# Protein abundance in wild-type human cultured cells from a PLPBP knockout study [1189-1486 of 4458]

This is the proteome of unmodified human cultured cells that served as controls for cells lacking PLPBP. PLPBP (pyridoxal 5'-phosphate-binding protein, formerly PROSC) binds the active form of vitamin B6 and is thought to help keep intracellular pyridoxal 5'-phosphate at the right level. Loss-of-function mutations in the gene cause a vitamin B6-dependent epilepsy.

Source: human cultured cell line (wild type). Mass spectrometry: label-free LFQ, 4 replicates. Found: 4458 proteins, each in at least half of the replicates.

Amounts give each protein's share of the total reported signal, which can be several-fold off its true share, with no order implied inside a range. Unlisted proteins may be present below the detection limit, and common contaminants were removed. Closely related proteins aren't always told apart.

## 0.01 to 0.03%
* Alpha-aminoadipic semialdehyde synthase, mitochondrial (AASS) [Q9UDR5]
* Iron-sulfur clusters transporter ABCB7, mitochondrial (ABCB7) [O75027]
* Palmitoyl-protein thioesterase ABHD10, mitochondrial (ABHD10) [Q9NUJ1]
* Abl interactor 1 (ABI1) [Q8IZP0]
* Acyl-coenzyme A oxidase (ACOX1) [B4DU07]
* Adipose-secreted signaling protein (ADISSP) [Q9GZN8]
* Afadin (AFDN) [P55196]
* Aflatoxin B1 aldehyde reductase member 2 (AKR7A2) [O43488]
* AP-2 complex subunit mu (AP2M1) [Q96CW1]
* Acylamino-acid-releasing enzyme (APEH) [P13798]
* ADP-ribosylation factor 4 (ARF4) [P18085]
* Rho GTPase-activating protein 1 (ARHGAP1) [Q07960]
* ADP-ribosylation factor-like protein 3 (ARL3) [P36405]
* Damage-control phosphatase ARMT1 (ARMT1) [Q9H993]
* Actin-related protein 2/3 complex subunit 3 (ARPC3) [O15145]
* Activating signal cointegrator 1 complex subunit 3 (ASCC3) [Q8N3C0]
* Outer mitochondrial transmembrane helix translocase (ATAD1) [Q8NBU5]
* ATPase family AAA domain-containing protein 3B (ATAD3B) [Q5T9A4]
* Copper transport protein ATOX1 (ATOX1) [O00244]
* Plasma membrane calcium-transporting ATPase 1 (ATP2B1) [P20020]
* ATP synthase F(0) complex subunit e, mitochondrial (ATP5ME) [P56385]
* ATP synthase F(0) complex subunit k, mitochondrial (ATP5MK) [Q96IX5]
* ATP synthase peripheral stalk subunit F6, mitochondrial (ATP5PF) [P18859]
* Polypeptide N-acetylgalactosaminyltransferase (B7Z6K2)
* Apoptosis regulator BAX (BAX) [Q07812]
* BRCA2 and CDKN1A-interacting protein (BCCIP) [Q9P287]
* Baculoviral IAP repeat-containing protein 2 (BIRC2) [Q13490]
* Calpain-1 catalytic subunit (CAPN1) [P07384]
* Calpain-2 catalytic subunit (CAPN2) [P17655]
* Calpastatin (CAST) [P20810]
* Coiled-coil domain-containing protein 6 (CCDC6) [Q16204]
* Cyclin-dependent kinase 5 (CDK5) [Q00535]
* Centrosomal protein of 170 kDa (CEP170) [Q5SW79]
* Craniofacial development protein 1 (CFDP1) [Q9UEE9]
* Charged multivesicular body protein 5 (CHMP5) [Q9NZZ3]
* Cyclin-dependent kinases regulatory subunit 2 (CKS2) [P33552]
* CLIP-associating protein 1 (CLASP1) [Q7Z460]
* Clustered mitochondria protein homolog (CLUH) [A0A494C0R8]
* Cap-specific mRNA (nucleoside-2'-O-)-methyltransferase 1 (CMTR1) [Q8N1G2]
* COP9 signalosome complex subunit 8 (COPS8) [Q99627]
* Coronin-1B (CORO1B) [Q9BR76]
* Coronin-1C (CORO1C) [Q9ULV4]
* Cleavage and polyadenylation specificity factor subunit 3 (CPSF3) [Q9UKF6]
* Tyrosine-protein kinase CSK (CSK) [P41240]
* Catenin beta-1 (CTNNB1) [P35222]
* Cullin-5 (CUL5) [Q93034]
* Cytochrome b5 (CYB5A) [P00167]
* Drebrin-like protein (DBNL) [Q9UJU6]
* N(G),N(G)-dimethylarginine dimethylaminohydrolase 1 (DDAH1) [O94760]
* Nucleolar RNA helicase 2 (DDX21) [Q9NR30]
* Dedicator of cytokinesis protein 7 (DOCK7) [Q96N67]
* Destrin (DSTN) [P60981]
* Enoyl-CoA delta isomerase 2 (ECI2) [O75521]
* EH domain-containing protein 4 (EHD4) [Q9H223]
* Translation initiation factor eIF2B subunit alpha (EIF2B1) [Q14232]
* Eukaryotic translation initiation factor 2 subunit 2 (EIF2S2) [P20042]
* Eukaryotic initiation factor 4A-II (EIF4A2) [Q14240]
* Eukaryotic translation initiation factor 6 (EIF6) [P56537]
* Protein 4.1 (EPB41) [P11171]
* Erythrocyte membrane protein band 4.1 like 3 (EPB41L3) [A8K968]
* Extended synaptotagmin-2 (ESYT2) [A0FGR8]
* NADPH:adrenodoxin oxidoreductase, mitochondrial (FDXR) [P22570]
* Four and a half LIM domains protein 1 (FHL1) [Q5JXI8]
* Peptidyl-prolyl cis-trans isomerase FKBP8 (FKBP8) [Q14318]
* Protein flightless-1 homolog (FLII) [Q13045]
* Alpha-ketoglutarate-dependent dioxygenase FTO (FTO) [Q9C0B1]
* Lysosomal alpha-glucosidase (GAA) [P10253]
* Galactokinase (GALK1) [P51570]
* Lysosomal acid glucosylceramidase (GBA1) [P04062]
* Gem (Nuclear organelle) associated protein 4 (GEMIN4) [Q8WUM5]
* Glutaredoxin-related protein 5, mitochondrial (GLRX5) [Q86SX6]
* Glutamate-rich WD repeat-containing protein 1 (GRWD1) [Q9BQ67]
* Glutathione synthetase (GSS) [P48637]
* Glycogenin-1 (GYG1) [P46976]
* Glycogen [starch] synthase, muscle (GYS1) [P13807]
* Histone H1.10 (H1-10) [Q92522]
* Histone H3.3 (H3-3A) [P84243]
* Hepatoma-derived growth factor-related protein 2 (HDGFL2) [Q7Z4V5]
* HEAT repeat-containing protein 3 (HEATR3) [Q7Z4Q2]
* E3 ubiquitin-protein ligase HECTD1 (HECTD1) [Q9ULT8]
* Lymphoid-specific helicase (HELLS) [Q9NRZ9]
* Beta-hexosaminidase subunit alpha (HEXA) [P06865]
* Adenosine 5'-monophosphoramidase HINT2 (HINT2) [Q9BX68]
* HLA class I histocompatibility antigen, A alpha chain (HLA-A) [P04439]
* Helicase-like transcription factor (HLTF) [Q14527]
* Hydroxymethylglutaryl-CoA synthase, cytoplasmic (HMGCS1) [Q01581]
* Heterogeneous nuclear ribonucleoprotein A0 (HNRNPA0) [Q13151]
* Heterogeneous nuclear ribonucleoprotein D-like (HNRNPDL) [O14979]
* Heterogeneous nuclear ribonucleoprotein R (HNRNPR) [O43390]
* Heat shock 70 kDa protein 14 (HSPA14) [Q0VDF9]
* Intraflagellar transport protein 25 homolog (IFT25) [Q9Y547]
* Insulin-like growth factor 2 mRNA-binding protein 3 (IGF2BP3) [O00425]
* Integrin-linked kinase-associated serine/threonine phosphatase 2C (ILKAP) [Q9H0C8]
* Importin-8 (IPO8) [O15397]
* Ras GTPase-activating-like protein IQGAP2 (IQGAP2) [Q13576]
* Interferon regulatory factor 2-binding protein 2 (IRF2BP2) [Q7Z5L9]
* Isovaleryl-CoA dehydrogenase, mitochondrial (IVD) [P26440]
* Chromosome-associated kinesin KIF4A (KIF4A) [O95239]
* Kinesin light chain 2 (KLC2) [Q9H0B6]
* Importin subunit alpha-4 (KPNA3) [O00505]
* Lysosome-associated membrane glycoprotein 1 (LAMP1) [P11279]
* Acyl-protein thioesterase 1 (LYPLA1) [O75608]
* Mitotic spindle assembly checkpoint protein MAD2A (MAD2L1) [Q13257]
* Mitogen-activated protein kinase 3 (MAPK3) [P27361]
* MARCKS-related protein (MARCKSL1) [P49006]
* Multiple coagulation factor deficiency protein 2 (MCFD2) [Q8NI22]
* Malectin (MLEC) [Q14165]
* 3-mercaptopyruvate sulfurtransferase (MPST) [P25325]
* Large ribosomal subunit protein uL1m (MRPL1) [Q9BYD6]
* Large ribosomal subunit protein uL13m (MRPL13) [Q9BYD1]
* Large ribosomal subunit protein uL15m (MRPL15) [Q9P015]
* Large ribosomal subunit protein uL3m (MRPL3) [P09001]
* Large ribosomal subunit protein mL39 (MRPL39) [Q9NYK5]
* Large ribosomal subunit protein mL46 (MRPL46) [Q9H2W6]
* Small ribosomal subunit protein mS34 (MRPS34) [P82930]
* Small ribosomal subunit protein mS35 (MRPS35) [P82673]
* Mitochondrial amidoxime-reducing component 1 (MTARC1) [Q5VT66]
* Protein LYRIC (MTDH) [Q86UE4]
* Serine/threonine-protein kinase mTOR (MTOR) [P42345]
* Myb-binding protein 1A (MYBBP1A) [Q9BQG0]
* NADH dehydrogenase [ubiquinone] 1 alpha subcomplex subunit 13 (NDUFA13) [Q9P0J0]
* NADH dehydrogenase [ubiquinone] 1 alpha subcomplex subunit 8 (NDUFA8) [P51970]
* Acyl carrier protein, mitochondrial (NDUFAB1) [O14561]
* NADH dehydrogenase [ubiquinone] 1 alpha subcomplex assembly factor 2 (NDUFAF2) [Q8N183]
* NADH dehydrogenase [ubiquinone] iron-sulfur protein 8, mitochondrial (NDUFS8) [O00217]
* NADH dehydrogenase [ubiquinone] flavoprotein 1, mitochondrial (NDUFV1) [P49821]
* Serine/threonine-protein kinase Nek9 (NEK9) [Q8TD19]
* Neudesin (NENF) [Q9UMX5]
* NHL repeat-containing protein 2 (NHLRC2) [Q8NBF2]
* Protein NipSnap homolog 2 (NIPSNAP2) [O75323]
* Nuclear protein localization protein 4 homolog (NPLOC4) [Q8TAT6]
* Cytosolic purine 5'-nucleotidase (NT5C2) [P49902]
* 5'-nucleotidase domain-containing protein 2 (NT5DC2) [Q9H857]
* Cancer-related nucleoside-triphosphatase (NTPCR) [Q9BSD7]
* Nuclear pore complex protein Nup93 (NUP93) [Q8N1F7]
* Nuclear transport factor 2 (NUTF2) [P61970]
* Prolyl 3-hydroxylase OGFOD1 (OGFOD1) [Q8N543]
* Protein kinase C and casein kinase substrate in neurons protein 2 (PACSIN2) [Q9UNF0]
* Protein PBDC1 (PBDC1) [Q9BVG4]
* 28 kDa heat- and acid-stable phosphoprotein (PDAP1) [Q13442]
* Programmed cell death protein 10 (PDCD10) [Q9BUL8]
* 2',5'-phosphodiesterase 12 (PDE12) [Q6L8Q7]
* PDZ and LIM domain protein 5 (PDLIM5) [Q96HC4]
* Pyridoxal-dependent decarboxylase domain-containing protein 1 (PDXDC1) [Q6P996]
* Pyridoxal kinase (PDXK) [O00764]
* Prefoldin subunit 1 (PFDN1) [O60925]
* Profilin (PFN2) [G5E9Q6]
* Serine/threonine-protein phosphatase PGAM5, mitochondrial (PGAM5) [Q96HS1]
* Phospholipase A-2-activating protein (PLAA) [Q9Y263]
* Procollagen-lysine,2-oxoglutarate 5-dioxygenase 2 (PLOD2) [O00469]
* Multifunctional procollagen lysine hydroxylase and glycosyltransferase LH3 (PLOD3) [O60568]
* Pleiotropic regulator 1 (PLRG1) [O43660]
* Xaa-Arg dipeptidase (PM20D2) [Q8IYS1]
* Pyridoxine-5'-phosphate oxidase (PNPO) [Q9NVS9]
* DNA polymerase delta catalytic subunit (POLD1) [P28340]
* Polymerase delta-interacting protein 2 (POLDIP2) [Q9Y2S7]
* DNA-directed RNA polymerases I and III subunit RPAC1 (POLR1C) [O15160]
* DNA-directed RNA polymerase II subunit RPB2 (POLR2B) [P30876]
* Peptidyl-prolyl cis-trans isomerase-like 1 (PPIL1) [Q9Y3C6]
* Protein phosphatase methylesterase 1 (PPME1) [Q9Y570]
* PPP1R14B [A0A024R563]
* Protein phosphatase 1 regulatory subunit 7 (PPP1R7) [Q15435]
* Nuclear inhibitor of protein phosphatase 1 (PPP1R8) [Q12972]
* Serine/threonine-protein phosphatase 2A 56 kDa regulatory subunit delta isoform (PPP2R5D) [Q14738]
* Prolyl endopeptidase-like (PREPL) [Q4J6C6]
* cAMP-dependent protein kinase type I-alpha regulatory subunit (PRKAR1A) [P10644]
* Protein arginine N-methyltransferase 3 (PRMT3) [O60678]
* Protein PRRC2A (PRRC2A) [P48634]
* Paraspeckle component 1 (PSPC1) [Q8WXF1]
* Small ribosomal subunit protein mS39 (PTCD3) [Q96EY7]
* Prostaglandin E synthase 2 (PTGES2) [Q9H7Z7]
* Pumilio homolog 1 (PUM1) [Q5T1Z4]
* Q86U75
* Ras-related protein Rab-1A (RAB1A) [P62820]
* Rab3 GTPase-activating protein catalytic subunit (RAB3GAP1) [Q15042]
* Ras-related C3 botulinum toxin substrate 1 (RAC1) [P63000]
* RNA-binding protein 4 (RBM4) [Q9BWF3]
* RNA-binding motif protein, X chromosome (RBMX/RBMXL1) [P38159]
* Replication factor C subunit 4 (RFC4) [P35249]
* Replication factor C subunit 5 (RFC5) [P40937]
* Regulation of nuclear pre-mRNA domain-containing protein 1A (RPRD1A) [Q96P16]
* Ribosomal protein S6 kinase alpha-3 (RPS6KA3) [P51812]
* Reticulon-3 (RTN3) [O95197]
* Reticulon-4 (RTN4) [Q9NQC3]
* SAP domain-containing ribonucleoprotein (SARNP) [P82979]
* Lysosome membrane protein 2 (SCARB2) [Q14108]
* Protein SCO1 homolog, mitochondrial (SCO1) [O75880]
* Syntenin-1 (SDCBP) [O00560]
* Protein transport protein Sec23B (SEC23B) [Q15437]
* Translocation protein SEC63 homolog (SEC63) [Q9UGP8]
* Selenide, water dikinase 1 (SEPHS1) [P49903]
* Septin-8 (SEPTIN8) [Q92599]
* Splicing factor 3A subunit 2 (SF3A2) [Q15428]
* Shootin-1 (SHTN1) [A0MZ66]
* ADP/ATP translocase 1 (SLC25A4) [P12235]
* SWI/SNF complex subunit SMARCC1 (SMARCC1) [Q92922]
* Structural maintenance of chromosomes flexible hinge domain-containing protein 1 (SMCHD1) [A6NHR9]
* U5 small nuclear ribonucleoprotein 40 kDa protein (SNRNP40) [Q96DI7]
* U1 small nuclear ribonucleoprotein A (SNRPA) [P09012]
* Small nuclear ribonucleoprotein G (SNRPG/SNRPGP15) [P62308]
* Small nuclear ribonucleoprotein-associated protein N (SNRPN/SNRPB) [P63162]
* SNW domain-containing protein 1 (SNW1) [Q13573]
* Sorting nexin-1 (SNX1) [Q13596]
* Sorting nexin-27 (SNX27) [Q96L92]
* Sorting nexin-5 (SNX5) [Q9Y5X3]
* SRSF protein kinase 1 (SRPK1) [Q96SB4]
* Serine/arginine-rich splicing factor 1 (SRSF1) [Q07955]
* Signal transducer and activator of transcription 1-alpha/beta (STAT1) [P42224]
* Serine/threonine-protein kinase 26 (STK26) [Q9P289]
* Dolichyl-diphosphooligosaccharide--protein glycosyltransferase subunit STT3A (STT3A) [P46977]
* E3 ubiquitin-protein ligase CHIP (STUB1) [Q9UNE7]
* Syntaxin-12 (STX12) [Q86Y82]
* Transcription elongation factor SPT6 (SUPT6H) [Q7KZ85]
* Surfeit locus protein 4 (SURF4) [O15260]
* TBC1 domain family member 4 (TBC1D4) [O60343]
* Transcription elongation factor A protein 1 (TCEA1) [P23193]
* Very-long-chain enoyl-CoA reductase (TECR) [Q9NZ01]
* Nucleolysin TIAR (TIAL1) [Q01085]
* Transmembrane 9 superfamily member 3 (TM9SF3) [Q9HD45]
* Transmembrane protein 263 (TMEM263) [Q8WUH6]
* Transportin-3 (TNPO3) [Q9Y5L0]
* Mitochondrial import receptor subunit TOM20 homolog (TOMM20) [Q15388]
* DNA topoisomerase 1 (TOP1) [P11387]
* Tubulin beta-3 chain (TUBB3) [Q13509]
* Twinfilin-1 (TWF1) [Q12792]
* Gamma-taxilin (TXLNG) [Q9NUQ3]
* Splicing factor U2AF 35 kDa subunit (U2AF1/U2AF1L4) [Q01081]
* UDP-N-acetylhexosamine pyrophosphorylase (UAP1) [Q16222]
* NEDD8-activating enzyme E1 catalytic subunit (UBA3) [Q8TBC4]
* Ubiquitin-like modifier-activating enzyme 5 (UBA5) [Q9GZZ9]
* Uridine-cytidine kinase 2 (UCK2) [Q9BZX2]
* Ubiquitin-fold modifier-conjugating enzyme 1 (UFC1) [Q9Y3C8]
* E3 UFM1-protein ligase 1 (UFL1) [O94874]
* UTP--glucose-1-phosphate uridylyltransferase (UGP2) [Q16851]
* Cytochrome b-c1 complex subunit Rieske, mitochondrial (UQCRFS1/UQCRFS1P1) [P47985]
* Uroporphyrinogen decarboxylase (UROD) [P06132]
* Ubiquitin carboxyl-terminal hydrolase 15 (USP15) [Q9Y4E8]
* WD repeat and HMG-box DNA-binding protein 1 (WDHD1) [O75717]
* WD repeat-containing protein 44 (WDR44) [Q5JSH3]
* WD repeat-containing protein 82 (WDR82) [Q6UXN9]
* Xaa-Pro aminopeptidase 1 (XPNPEP1) [Q9NQW7]
* Exportin-7 (XPO7) [Q9UIA9]
* 5'-3' exoribonuclease 2 (XRN2) [Q9H0D6]
* Tyrosine--tRNA ligase, mitochondrial (YARS2) [Q9Y2Z4]

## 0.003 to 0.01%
* Complex I assembly factor ACAD9, mitochondrial (ACAD9) [Q9H845]
* Short/branched chain specific acyl-CoA dehydrogenase, mitochondrial (ACADSB) [P45954]
* Alpha-adducin (ADD1) [P35611]
* A-kinase anchor protein 12 (AKAP12) [Q02952]
* Anaphase-promoting complex subunit 7 (ANAPC7) [Q9UJX3]
* Flavin reductase (NADPH) (BLVRB) [P30043]
* BRO1 domain-containing protein BROX (BROX) [Q5VW32]
* eIF5-mimic protein 1 (BZW2) [Q9Y6E2]
* Calcium-binding protein 39 (CAB39) [Q9Y376]
* Chitinase domain-containing protein 1 (CHID1) [Q9BWS9]
* ATP-dependent Clp protease proteolytic subunit, mitochondrial (CLPP) [Q16740]
* DDB1- and CUL4-associated factor 7 (DCAF7) [P61962]
* Probable ATP-dependent RNA helicase DDX20 (DDX20) [Q9UHI6]
* Density-regulated protein (DENR) [O43583]
* ATP-dependent DNA/RNA helicase DHX36 (DHX36) [Q9H2U1]
* Dual specificity protein phosphatase 3 (DUSP3) [P51452]
* Ethylmalonyl-CoA decarboxylase (ECHDC1) [Q9NTX5]
* Translation initiation factor eIF2B subunit delta (EIF2B4) [Q9UI10]
* ELAV-like protein 1 (ELAVL1) [Q15717]
* ER membrane protein complex subunit 2 (EMC2) [Q15006]
* Exocyst complex component 4 (EXOC4) [Q96A65]
* Fatty acyl-CoA reductase 1 (FAR1) [Q8WVX9]
* Glutaryl-CoA dehydrogenase, mitochondrial (GCDH) [Q92947]
* Isocitrate dehydrogenase [NAD] subunit gamma, mitochondrial (IDH3G) [P51553]
* 2-hydroxyacyl-CoA lyase 2 (ILVBL) [A1L0T0]
* Inositol-3-phosphate synthase 1 (ISYNA1) [Q9NPH2]
* Kynurenine--oxoglutarate transaminase 3 (KYAT3) [Q6YP21]
* Methylmalonyl-CoA mutase, mitochondrial (MMUT) [P22033]
* Helicase MOV-10 (MOV10) [Q9HCE1]
* Large ribosomal subunit protein uL11m (MRPL11) [Q9Y3B7]
* Large ribosomal subunit protein uL4m (MRPL4) [Q9BYD3]
* Small ribosomal subunit protein mS23 (MRPS23) [Q9Y3D9]
* Small ribosomal subunit protein mS26 (MRPS26) [Q9BYN8]
* Methionine synthase (MTR) [Q99707]
* BOS complex subunit NCLN (NCLN) [Q969V3]
* Cytochrome c oxidase subunit NDUFA4 (NDUFA4) [O00483]
* Nuclear pore complex protein Nup205 (NUP205) [Q92621]
* Pyridoxal phosphate homeostasis protein (PLPBP) [O94903]
* Pentatricopeptide repeat-containing protein 1, mitochondrial (PTCD1) [O75127]
* Queuosine 5'-phosphate N-glycosylase/hydrolase (QNG1) [Q5T6V5]
* Ras-related protein Rab-21 (RAB21) [Q9UL25]
* RNA-binding protein 3 (RBM3) [P98179]
* Ribulose-phosphate 3-epimerase (RPE) [Q96AT9]
* Sorting nexin-3 (SNX3) [O60493]
* Inactive C-alpha-formylglycine-generating enzyme 2 (SUMF2) [Q8NBJ7]
* Small ubiquitin-related modifier 1 (SUMO1/SUMO1P1) [P63165]
* THUMP domain-containing protein 1 (THUMPD1) [Q9NXG2]
* Mitochondrial import inner membrane translocase subunit Tim8 A (TIMM8A) [O60220]
* Torsin-1A-interacting protein 2 (TOR1AIP2) [Q8NFQ8]
* Tetratricopeptide repeat protein 1 (TTC1) [Q99614]
* Ubiquitin-conjugating enzyme E2 C (UBE2C) [O00762]
* NEDD8-conjugating enzyme Ubc12 (UBE2M) [P61081]
* Vacuolar protein-sorting-associated protein 25 (VPS25) [Q9BRG1]
* Ribosome biogenesis protein WDR12 (WDR12) [Q9GZL7]